== Trinucleotide repeat containing 5, isoform CRA_c (TNRC5), Homo sapiens ==

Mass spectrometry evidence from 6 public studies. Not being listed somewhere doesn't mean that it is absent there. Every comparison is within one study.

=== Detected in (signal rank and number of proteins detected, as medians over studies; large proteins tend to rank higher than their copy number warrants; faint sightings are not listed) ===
- T2 cells  rank 1300 of 4700 (1 study)
- blood platelets  rank 1400 of 4100 (1 study)
- coronary artery smooth muscle cells  rank 2000 of 3700 (2 studies, 1600 to 2300)
- craniopharyngioma  rank 3300 of 5300 (1 study)
- T24 cells  rank 3700 of 5700 (1 study)